**Hltf, Helicase-like transcription factor in Mus musculus [Q6PCN7]**

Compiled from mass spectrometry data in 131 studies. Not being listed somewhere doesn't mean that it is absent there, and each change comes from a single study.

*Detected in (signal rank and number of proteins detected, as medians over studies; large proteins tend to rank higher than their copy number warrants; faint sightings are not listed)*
* ML-1 cells; #1500 of 7000 (1 study)
* naive CD4+ T cells; #1400 of 4500 (1 study)
* activated CD4+ T cells; #1500 of 4600 (2 studies, 1400 to 1700)
* Th17 cells; #1800 of 6000 (1 study)
* N9 microglia; #2000 of 6300 (1 study)
* B cells; #2200 of 6800 (2 studies, 1100 to 3400)
* cortical astrocytes; #2200 of 6500 (1 study)
* spinal cord macrophages; #2500 of 8400 (1 study)
* MutuDC cells; #2400 of 6400 (1 study)
* Th2 cells; #2600 of 7200 (2 studies, 2500 to 2600)
* IMG microglial cells; #2700 of 7700 (2 studies, 2100 to 3400)
* pluripotent stem cells; #2600 of 7000 (1 study)
* NSC-34 cells; #2500 of 6300 (1 study)
* activated B cells; #2900 of 7800 (2 studies, 2600 to 3100)
* E0771 cells; #2600 of 6000 (1 study)
* B16-F10 cells; #2800 of 7400 (1 study)
* hippocampal neurons; #3100 of 8000 (1 study)
* testis; #3400 of 9600 (2 studies, 2000 to 4800)
* CGR8 cells; #2700 of 6000 (1 study)
* lymph node T cells; #3000 of 7000 (1 study)
* blood progenitor cells; #3300 of 8300 (1 study)
* microglia; #3100 of 7000 (5 studies, 1200 to 6200)
* retina; #3200 of 7300 (1 study)
* CD4+ T cells; #3300 of 7100 (5 studies, 2000 to 4500)
* pericytes; #2700 of 5000 (1 study)
* mast cells; #3200 of 6600 (1 study)
* jejunum; #3400 of 7600 (2 studies, 3300 to 3600)
* CD8+ T cells; #3300 of 6800 (9 studies, middle half 3100 to 4400)
* spleen B cells; #3000 of 5900 (2 studies, 2900 to 3200)
* colon epithelial cells; #3500 of 7300 (2 studies, 3100 to 3900)
* forebrain; #3600 of 7600 (1 study)
* embryonic stem cells; #3100 of 5700 (15 studies, middle half 2800 to 3400)
* bone marrow inflammatory monocytes; #3400 of 6700 (1 study)
* cortical GFP-negative cells; #2900 of 4700 (1 study)
* bone marrow-derived macrophages; #3700 of 7800 (3 studies, 3000 to 3900)
* T cells; #3300 of 6100 (3 studies, 2300 to 3900)
* naive CD8+ T cells; #2900 of 4700 (2 studies, 2200 to 3500)
* bone marrow monocytes; #2700 of 4100 (1 study)
* colon epithelium (Mus musculus with Citrobacter rodentium); #3400 of 6300 (1 study)
* RAW264.7 cells; #3300 of 5700 (2 studies, 2600 to 4100)
* MIN6 cells; #4100 of 8300 (1 study)
* mIMCD3 cells; #3300 of 5500 (1 study)
* AML cells; #3400 of 5600 (1 study)
* thymus; #4100 of 8000 (1 study)
* fibroblasts; #4100 of 7900 (1 study)
* podocytes; #4100 of 7400 (1 study)
* immortalized bone marrow-derived macrophages; #3600 of 5700 (2 studies, 3300 to 3900)
* MH22a cells; #3800 of 6300 (1 study)
* glomeruli; #4700 of 9700 (1 study)
* splenic red pulp macrophages; #3900 of 6400 (1 study)
* iKras PDAC cells; #3500 of 5100 (1 study)
* intestinal epithelial cells; #4200 of 7300 (1 study)
* cortical neurons; #4600 of 8600 (1 study)
* lung tumor; #3700 of 5500 (1 study)
* lung adenocarcinoma cells; #3700 of 5500 (1 study)
* Ba/F3 cells; #3800 of 5700 (1 study)
* NIH-3T3 cells; #4200 of 6800 (1 study)
* J774A.1 cells; #3900 of 5900 (1 study)
* cytotoxic T cells; #4100 of 6300 (2 studies, 3600 to 4600)
* embryo head; #4500 of 7400 (1 study)
* embryonic fibroblasts; #4600 of 7700 (6 studies, 3200 to 5800)
* pancreatic islets; #5100 of 8500 (2 studies, 4500 to 5700)
* primary neurons; #5300 of 9200 (1 study)
* brain; #5500 of 9700 (2 studies, 5400 to 5500)
* brain endothelial cells; #4700 of 7200 (1 study)
* Hepa 1-6 cells; #4900 of 7800 (1 study)
* kidney; #4600 of 6800 (3 studies, 2200 to 4700)
* spermatogonia; #4800 of 7300 (1 study)
* striatum; #5300 of 8800 (1 study)
* pancreatic cancer cells; #4800 of 7100 (1 study)
* lung; #5700 of 9700 (1 study)
* thoracic aorta; #5200 of 7900 (1 study)
* spleen; #5400 of 8100 (3 studies, 3800 to 5500)

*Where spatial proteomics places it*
* nucleus; liver
* nuclear chromatin; E14TG2a cells
* chromatin; E14TG2a cells

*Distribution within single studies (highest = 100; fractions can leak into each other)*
* microglia 100, cultured microglia 7, BV-2 cells 1

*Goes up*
* mouse embryonic fibroblasts and early iPSC colonies during reprogramming with Yamanaka factors; day 3 vs day 0 of reprogramming, wild-type: 1.6-fold (n=3)
* mouse embryonic fibroblasts and early iPSC colonies during reprogramming with Yamanaka factors; day 3 vs day 0 of reprogramming, CYLD-deficient: 1.7-fold (n=3)
* mouse embryonic stem cells (E14TG2a) differentiated towards epiblast-like cells; 24 h of epiblast-like cell induction vs untreated: 1.8-fold (n=4)

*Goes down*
* C2C12 mouse myoblast cells; Zbed6 knockout vs wild type: 1.8-fold
* cultured Kras-driven mouse cancer cells (PMXS vector control line); interferon gamma vs untreated: 1.6-fold (n=3)
* mouse embryonic fibroblasts and early iPSC colonies during reprogramming with Yamanaka factors; CYLD-deficient vs wild-type, day 4 of reprogramming: 1.8-fold (n=3)
* mouse embryonic stem cell-derived gastruloids; 72 h vs 0 h: 2.5-fold (n=3)
* mouse embryonic stem cell-derived gastruloids; 96 h vs 0 h: 1.6-fold (n=3)
* mouse embryonic stem cell-derived gastruloids; 120 h vs 0 h: 2.7-fold (n=3)
* mouse MBEC4 brain microvascular endothelial cells; low arginine vs normal arginine medium, both with DMSO: 1.7-fold (n=3)
* mouse MBEC4 brain microvascular endothelial cells; low arginine vs normal arginine medium, both with GCN2iB: 1.7-fold (n=3)
* pancreatic islets of female mice; beta-cell Vps41 knockout vs floxed control: 2.4-fold (n=3)
* phagosomes isolated from RAW264.7 mouse macrophages; IFN-γ activation vs resting: 4.3-fold (n=3)
* sorted male germ cells from mouse testis; early diplotene vs late pachytene spermatocytes: 1.7-fold (n=3)

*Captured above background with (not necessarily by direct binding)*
* anti-HA pull-downs from mouse B3 pre-B cells; HA-IKZF1 wild-type pull-down vs control cells pull-down: 33-fold (n=3)
* anti-PROX1 and control IgG chromatin pull-downs from crosslinked nuclear extracts of liver of adult C57BL/6N mice; PROX1 pull-down vs control IgG: quantified only in PROX1 (n=4)

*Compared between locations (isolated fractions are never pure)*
* Mus musculus; kidney vs brain: 1.3-fold higher (n=2)
* Mus musculus; liver vs brain: 1.3-fold higher (n=2)
* Mus musculus; pDC vs cDC2: 1.6-fold lower (n=4)

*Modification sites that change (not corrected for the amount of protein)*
* S21 phosphorylation (Q6PCN7): mouse Ba/F3 pro-B cells expressing JAK2 V617F; Ybx1 shRNA knockdown vs non-targeting shRNA: 1.6-fold lower (n=4)
* S342 phosphorylation (Q6PCN7): isolated pancreatic islets of mice; norepinephrine (30 min) vs untreated: 1.4-fold lower (n=3)
* S674 phosphorylation (Q6PCN7): mouse 3T3-L1 adipocytes differentiated in culture; chronic insulin vs untreated, both insulin-stimulated: 1.5-fold higher (n=4)
* S674 phosphorylation (Q6PCN7): mouse 3T3-L1 adipocytes differentiated in culture; dexamethasone vs untreated, both insulin-stimulated: 2.6-fold higher (n=4)
* S674 phosphorylation (Q6PCN7): mouse 3T3-L1 adipocytes differentiated in culture; dexamethasone vs untreated, both unstimulated: 2.6-fold higher (n=4)
* T366 phosphorylation (Q6PCN7): mouse Ba/F3 pro-B cells expressing JAK2; JAK2 V617F vs wild-type JAK2, both untreated: 1.7-fold higher (n=4)
* T366 phosphorylation (Q6PCN7): mouse Ba/F3 pro-B cells expressing JAK2; ruxolitinib and EPO vs EPO alone, wild-type JAK2: quantified only in WT EPO (n=4)